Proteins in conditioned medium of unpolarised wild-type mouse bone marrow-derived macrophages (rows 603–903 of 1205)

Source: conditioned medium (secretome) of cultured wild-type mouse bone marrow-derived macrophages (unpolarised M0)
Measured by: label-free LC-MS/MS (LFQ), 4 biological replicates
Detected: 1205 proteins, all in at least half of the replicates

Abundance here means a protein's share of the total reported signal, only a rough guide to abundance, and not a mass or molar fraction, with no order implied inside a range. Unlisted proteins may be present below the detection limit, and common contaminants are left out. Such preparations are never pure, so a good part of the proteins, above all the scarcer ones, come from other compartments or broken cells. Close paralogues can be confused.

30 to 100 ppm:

| Gene | Description |
| --- | --- |
| Abce1 | ATP-binding cassette sub-family E member 1 |
| Abhd14b | Putative protein-lysine deacylase ABHD14B |
| Abi1 | Abl interactor 1 |
| Acadl | Long-chain specific acyl-CoA dehydrogenase, mitochondrial |
| Acyp1 | Acylphosphatase-1 |
| Adprh | ADP-ribosylhydrolase ARH1 |
| Aimp1 | Aminoacyl tRNA synthase complex-interacting multifunctional protein 1 |
| Alad | Delta-aminolevulinic acid dehydratase |
| Aldh16a1 | Aldehyde dehydrogenase family 16 member A1 |
| Aldh1l1 | Cytosolic 10-formyltetrahydrofolate dehydrogenase |
| Aldh7a1 | Alpha-aminoadipic semialdehyde dehydrogenase |
| Amdhd2 | N-acetylglucosamine-6-phosphate deacetylase |
| Anp32e | Acidic leucine-rich nuclear phosphoprotein 32 family member E |
| Anpep | Aminopeptidase N |
| Anxa11 | Annexin A11 |
| Anxa6 | Annexin A6 |
| Ap1b1 | AP-1 complex subunit beta-1 |
| Apbb1ip | Amyloid beta A4 precursor protein-binding family B member 1-interacting protein |
| Apip | Methylthioribulose-1-phosphate dehydratase |
| Apobr | Apolipoprotein B receptor |
| App | Amyloid-beta precursor protein |
| Arsb | Arylsulfatase B |
| Ass1 | Argininosuccinate synthase |
| Atp5f1a | ATP synthase F(1) complex subunit alpha, mitochondrial |
| Atp6v1d | V-type proton ATPase subunit D |
| Banf1 | Barrier-to-autointegration factor |
| Bin1 | Myc box-dependent-interacting protein 1 |
| Brox | BRO1 domain-containing protein BROX |
| Btf3 | Transcription factor BTF3 |
| Bub3 | Mitotic checkpoint protein BUB3 |
| Bzw1 | eIF5-mimic protein 2 |
| C1qbp | Complement component 1 Q subcomponent-binding protein, mitochondrial |
| Ca13 | Carbonic anhydrase 13 |
| Cab39 | Calcium-binding protein 39 |
| Cacybp | Calcyclin-binding protein |
| Cad | Multifunctional protein CAD |
| Calu | Calumenin |
| Camk2d | Calcium/calmodulin-dependent protein kinase type II subunit delta |
| Cars1 | Cysteine--tRNA ligase, cytoplasmic |
| Casp3 | Caspase-3 |
| Casp8 | Caspase-8 |
| Cbr1 | Carbonyl reductase [NADPH] 1 |
| Cbx1 | Chromobox protein homolog 1 |
| Cd44 | CD44 antigen |
| Cd5l | CD5 antigen-like |
| Cd84 | SLAM family member 5 |
| Cdc37 | Hsp90 co-chaperone Cdc37 |
| Cdk6 | Cyclin-dependent kinase 6 |
| Cdv3 | Protein CDV3 |
| Chmp4b | Charged multivesicular body protein 4b |
| Ciao1 | Probable cytosolic iron-sulfur protein assembly protein CIAO1 |
| Copb1 | Coatomer subunit beta |
| Cope | Coatomer subunit epsilon |
| Copg1 | Coatomer subunit gamma-1 |
| Cryl1 | Lambda-crystallin homolog |
| Csk | Tyrosine-protein kinase CSK |
| Ctbs | Di-N-acetylchitobiase |
| Ctsh | Pro-cathepsin H |
| Dbnl | Drebrin-like protein |
| Dcps | m7GpppX diphosphatase |
| Dctn1 | Dynactin subunit 1 |
| Dctn2 | Dynactin subunit 2 |
| Ddx21 | Nucleolar RNA helicase 2 |
| Ddx3x/D1Pas1 | ATP-dependent RNA helicase DDX3X |
| Ddx5 | Probable ATP-dependent RNA helicase DDX5 |
| Ddx6 | Probable ATP-dependent RNA helicase DDX6 |
| Dera | Deoxyribose-phosphate aldolase |
| Dhdh | Trans-1,2-dihydrobenzene-1,2-diol dehydrogenase |
| Dhx9 | ATP-dependent RNA helicase A |
| Dnm2 | Dynamin-2 |
| Dtd2 | D-aminoacyl-tRNA deacylase 2 |
| Dusp3 | Dual specificity protein phosphatase 3 |
| Dynlrb1 | Dynein light chain roadblock-type 1 |
| Eci1 | Enoyl-CoA delta isomerase 1, mitochondrial |
| Ehd1 | EH domain-containing protein 1 |
| Ehd4 | EH domain-containing protein 4 |
| Eif2a | Eukaryotic translation initiation factor 2A |
| Eif2s2 | Eukaryotic translation initiation factor 2 subunit 2 |
| Eif3f | Eukaryotic translation initiation factor 3 subunit F |
| Eif3g | Eukaryotic translation initiation factor 3 subunit G |
| Eif3h | Eukaryotic translation initiation factor 3 subunit H |
| Eif3k | Eukaryotic translation initiation factor 3 subunit K |
| Eif3m | Eukaryotic translation initiation factor 3 subunit M |
| Eif4b | Eukaryotic translation initiation factor 4B |
| Eif4e | Eukaryotic translation initiation factor 4E |
| Eif5 | Eukaryotic translation initiation factor 5 |
| Eif6 | Eukaryotic translation initiation factor 6 |
| Elavl1 | ELAV-like protein 1 |
| Elob | Elongin-B |
| Eloc | Elongin-C |
| Eml2 | Echinoderm microtubule-associated protein-like 2 |
| Enoph1 | Enolase-phosphatase E1 |
| Epb41l2 | Band 4.1-like protein 2 |
| Erap1 | Endoplasmic reticulum aminopeptidase 1 |
| Erp44 | Endoplasmic reticulum resident protein 44 |
| Evl | Ena/VASP-like protein |
| Ewsr1 | RNA-binding protein EWS |
| Farsb | Phenylalanine--tRNA ligase beta subunit |
| Fkbp2 | Peptidyl-prolyl cis-trans isomerase FKBP2 |
| Fkbp4 | Peptidyl-prolyl cis-trans isomerase FKBP4 |
| Fnbp1 | Formin-binding protein 1 |
| FRRS1 | Ferric-chelate reductase 1 |
| Fyb1 | FYN-binding protein 1 |
| Galk1 | Galactokinase |
| Galk2 | N-acetylgalactosamine kinase |
| Galm | Galactose mutarotase |
| Gars1 | Glycine--tRNA ligase |
| Gatm | Glycine amidinotransferase, mitochondrial |
| Gba1 | Lysosomal acid glucosylceramidase |
| Ggh | Gamma-glutamyl hydrolase |
| Glo1 | Lactoylglutathione lyase |
| Glrx3 | Glutaredoxin-3 |
| Glul | Glutamine synthetase |
| Gmds | GDP-mannose 4,6 dehydratase |
| Gmppb | Mannose-1-phosphate guanylyltransferase catalytic subunit beta |
| Gnb2 | Guanine nucleotide-binding protein G(I)/G(S)/G(T) subunit beta-2 |
| Gnpda2 | Glucosamine-6-phosphate deaminase 2 |
| Grn | Progranulin |
| Gsta3 | Glutathione S-transferase A3 |
| Gyg1 | Glycogenin-1 |
| H3-3a/H3c2/H3c1/… | Histone H3.3 |
| Hagh | Hydroxyacylglutathione hydrolase, mitochondrial |
| Hip1 | Huntingtin-interacting protein 1 |
| Hmgn1 | Non-histone chromosomal protein HMG-14 |
| Hmgn2 | Non-histone chromosomal protein HMG-17 |
| Hnrnpa0 | Heterogeneous nuclear ribonucleoprotein A0 |
| Hnrnpul1 | Heterogeneous nuclear ribonucleoprotein U-like protein 1 |
| Hnrnpul2 | Heterogeneous nuclear ribonucleoprotein U-like protein 2 |
| Hpgds | Hematopoietic prostaglandin D synthase |
| Hsph1 | Heat shock protein 105 kDa |
| Hyou1 | Hypoxia up-regulated protein 1 |
| Iars1 | Isoleucine--tRNA ligase, cytoplasmic |
| Ide | Insulin-degrading enzyme |
| Idi1 | Isopentenyl-diphosphate Delta-isomerase 1 |
| Ifi30 | Gamma-interferon-inducible lysosomal thiol reductase |
| Impdh2 | Inosine-5'-monophosphate dehydrogenase 2 |
| Isyna1 | Inositol-3-phosphate synthase 1 |
| Itpa | Inosine triphosphate pyrophosphatase |
| Kcnab2 | Voltage-gated potassium channel subunit beta-2 |
| Khsrp | Far upstream element-binding protein 2 |
| Kif5b | Kinesin-1 heavy chain |
| Ldhb | L-lactate dehydrogenase B chain |
| Lgals9 | Galectin-9 |
| Lgmn | Legumain |
| Lipa | Lysosomal acid lipase/cholesteryl ester hydrolase |
| Lxn | Latexin |
| Man2c1 | Alpha-mannosidase 2C1 |
| Mapk3 | Mitogen-activated protein kinase 3 |
| Mcm2 | DNA replication licensing factor MCM2 |
| Mcm6 | DNA replication licensing factor MCM6 |
| Mcm7 | DNA replication licensing factor MCM7 |
| Mocos | Molybdenum cofactor sulfurase |
| Msra | Mitochondrial peptide methionine sulfoxide reductase |
| Mthfd1 | C-1-tetrahydrofolate synthase, cytoplasmic |
| Mybbp1a | Myb-binding protein 1A |
| Myg1 | MYG1 exonuclease |
| Myo1f | Unconventional myosin-If |
| Nap1l4 | Nucleosome assembly protein 1-like 4 |
| Ncf2 | Neutrophil cytosol factor 2 |
| Nedd8 | Ubiquitin-like protein NEDD8 |
| Ngp | Neutrophilic granule protein |
| Nhlrc3 | NHL repeat-containing protein 3 |
| Nipsnap3b | Protein NipSnap homolog 3B |
| Nln | Neurolysin, mitochondrial |
| Nmt1 | Glycylpeptide N-tetradecanoyltransferase 1 |
| Nsf | Vesicle-fusing ATPase |
| Nsfl1c | NSFL1 cofactor p47 |
| Nudc | Nuclear migration protein nudC |
| Oat | Ornithine aminotransferase, mitochondrial |
| Pacsin2 | Protein kinase C and casein kinase substrate in neurons protein 2 |
| Pafah1b2 | Platelet-activating factor acetylhydrolase IB subunit alpha2 |
| Pak2 | Serine/threonine-protein kinase PAK 2 |
| Paox | Peroxisomal N(1)-acetyl-spermine/spermidine oxidase |
| Pcbp1 | Poly(rC)-binding protein 1 |
| Pcmt1 | Protein-L-isoaspartate(D-aspartate) O-methyltransferase |
| Pdap1 | 28 kDa heat- and acid-stable phosphoprotein |
| Pea15 | Astrocytic phosphoprotein PEA-15 |
| Pfkl | ATP-dependent 6-phosphofructokinase, liver type |
| Phpt1 | 14 kDa phosphohistidine phosphatase |
| Pin4 | Peptidyl-prolyl cis-trans isomerase NIMA-interacting 4 |
| Pkp1 | Plakophilin-1 |
| Pla2g15 | Lysosomal phospholipase A and acyltransferase |
| Plaa | Phospholipase A-2-activating protein |
| Plcg2 | 1-phosphatidylinositol 4,5-bisphosphate phosphodiesterase gamma-2 |
| Plekho2 | Pleckstrin homology domain-containing family O member 2 |
| Plpbp | Pyridoxal phosphate homeostasis protein |
| Pls3 | Plastin-3 |
| Pltp | Phospholipid transfer protein |
| Pmm2 | Phosphomannomutase 2 |
| Ppa1 | Inorganic pyrophosphatase |
| Ppih | Peptidyl-prolyl cis-trans isomerase H |
| Ppil1 | Peptidyl-prolyl cis-trans isomerase-like 1 |
| Ppp1r7 | Protein phosphatase 1 regulatory subunit 7 |
| Ppp2r2a | Serine/threonine-protein phosphatase 2A 55 kDa regulatory subunit B alpha isoform |
| Ppp3ca | Protein phosphatase 3 catalytic subunit alpha |
| Ppp4c | Serine/threonine-protein phosphatase 4 catalytic subunit |
| Ppp5c | Serine/threonine-protein phosphatase 5 |
| Ppp6c | Serine/threonine-protein phosphatase 6 catalytic subunit |
| Ppt1 | Palmitoyl-protein thioesterase 1 |
| Prkaca | cAMP-dependent protein kinase catalytic subunit alpha |
| Prkar1a | cAMP-dependent protein kinase type I-alpha regulatory subunit |
| Prps2 | Ribose-phosphate pyrophosphokinase 2 |
| Psmc1 | 26S proteasome regulatory subunit 4 |
| Psmc4 | 26S proteasome regulatory subunit 6B |
| Psmd14 | 26S proteasome non-ATPase regulatory subunit 14 |
| Psmd5 | 26S proteasome non-ATPase regulatory subunit 5 |
| Psmd6 | 26S proteasome non-ATPase regulatory subunit 6 |
| Psmd7 | 26S proteasome non-ATPase regulatory subunit 7 |
| Psmd9 | 26S proteasome non-ATPase regulatory subunit 9 |
| Ptbp3 | Polypyrimidine tract-binding protein 3 |
| Ptgr2 | Prostaglandin reductase 2 |
| Ptms | Parathymosin |
| Pura | Transcriptional activator protein Pur-alpha |
| Purb | Transcriptional regulator protein Pur-beta |
| Pycr3 | Pyrroline-5-carboxylate reductase 3 |
| Rab14 | Ras-related protein Rab-14 |
| Rab5c | Ras-related protein Rab-5C |
| Rad23b | UV excision repair protein RAD23 homolog B |
| Raly | RNA-binding protein Raly |
| Rap1b | Ras-related protein Rap-1b |
| Rbm8a | RNA-binding protein 8A |
| Rbmxl1/Rbmx | RNA binding motif protein, X-linked-like-1 |
| Rnase4 | Ribonuclease 4 |
| Rpl17 | Large ribosomal subunit protein uL22 |
| Rpl19 | Large ribosomal subunit protein eL19 |
| Rpl23 | Large ribosomal subunit protein uL14 |
| Rpl23a | Large ribosomal subunit protein uL23 |
| Rpl26 | Large ribosomal subunit protein uL24 |
| Rpl27a | Large ribosomal subunit protein uL15 |
| Rpl35 | Large ribosomal subunit protein uL29 |
| Rpl35a | Large ribosomal subunit protein eL33 |
| Rpl36a | Large ribosomal subunit protein eL42 |
| Rpl37a | Large ribosomal subunit protein eL43 |
| Rpl9 | Large ribosomal subunit protein uL6 |
| Rplp1 | Large ribosomal subunit protein P1 |
| Rps10 | Small ribosomal subunit protein eS10 |
| Rps15 | Small ribosomal subunit protein uS19 |
| Rps24 | Small ribosomal subunit protein eS24 |
| Rps27l | Small ribosomal subunit protein eS27-like |
| Rragc | Ras-related GTP-binding protein C |
| Rrbp1 | Ribosome-binding protein 1 |
| Ruvbl2 | RuvB-like 2 |
| S100a10 | Protein S100-A10 |
| Sars1 | Serine--tRNA ligase, cytoplasmic |
| Sdcbp | Syntenin-1 |
| Sdf2l1 | Stromal cell-derived factor 2-like protein 1 |
| Sec13 | Protein SEC13 homolog |
| Sec31a | Protein transport protein Sec31A |
| Septin11 | Septin-11 |
| Serbp1 | SERPINE1 mRNA-binding protein 1 |
| Serpinb8 | Serpin B8 |
| Sf3a1 | Splicing factor 3A subunit 1 |
| Sf3b3 | Splicing factor 3B subunit 3 |
| Shmt2 | Serine hydroxymethyltransferase, mitochondrial |
| Skap2 | Src kinase-associated phosphoprotein 2 |
| Skic8 | Superkiller complex protein 8 |
| Smpdl3a | Cyclic GMP-AMP phosphodiesterase SMPDL3A |
| Snrpb/Snrpn | Small nuclear ribonucleoprotein-associated protein B |
| Snrpd3 | Small nuclear ribonucleoprotein Sm D3 |
| Snx12 | Sorting nexin-12 |
| Snx3 | Sorting nexin-3 |
| Snx5 | Sorting nexin-5 |
| Spp1 | Osteopontin |
| Spr | Sepiapterin reductase |
| Sptan1 | Spectrin alpha chain, non-erythrocytic 1 |
| Sqstm1 | Sequestosome-1 |
| Srsf3 | Serine/arginine-rich splicing factor 3 |
| Srsf6 | Serine/arginine-rich splicing factor 6 |
| Srsf7 | Serine/arginine-rich splicing factor 7 |
| Ssb | Lupus La protein homolog |
| Ssrp1 | FACT complex subunit SSRP1 |
| Stab1 | Stabilin-1 |
| Stat1 | Signal transducer and activator of transcription 1 |
| Sub1 | Activated RNA polymerase II transcriptional coactivator p15 |
| Supt16h | FACT complex subunit SPT16 |
| Syne2 | Nesprin-2 |
| Tbcd | Tubulin-specific chaperone D |
| Tcea1 | Transcription elongation factor A protein 1 |
| Tfrc | Transferrin receptor protein 1 |
| Tgfbi | Transforming growth factor-beta-induced protein ig-h3 |
| Thbs1 | Thrombospondin-1 |
| Tnpo1 | Transportin-1 |
| Tpm1 | Tropomyosin alpha-1 chain |
| Tra2b | Transformer-2 protein homolog beta |
| Tsnax | Translin-associated protein X |
| Tuba4a | Tubulin alpha-4A chain |
| Txndc12 | Thioredoxin domain-containing protein 12 |
| U2af2 | Splicing factor U2AF 65 kDa subunit |
| Uba2 | SUMO-activating enzyme subunit 2 |
| Ubr4 | E3 ubiquitin-protein ligase UBR4 |
| Ufm1 | Ubiquitin-fold modifier 1 |
| Uggt1 | UDP-glucose:glycoprotein glucosyltransferase 1 |
| Usp9x | Ubiquitin carboxyl-terminal hydrolase 9X |
| Vasp | Vasodilator-stimulated phosphoprotein |
| Vta1 | Vacuolar protein sorting-associated protein VTA1 homolog |
| Wars1 | Tryptophan--tRNA ligase, cytoplasmic |
| Was | Actin nucleation-promoting factor WAS |
| Wasf2 | Actin-binding protein WASF2 |
| Wdr5 | WD repeat-containing protein 5 |
| Ybx3 | Y-box-binding protein 3 |
| Zbtb8os | Protein archease |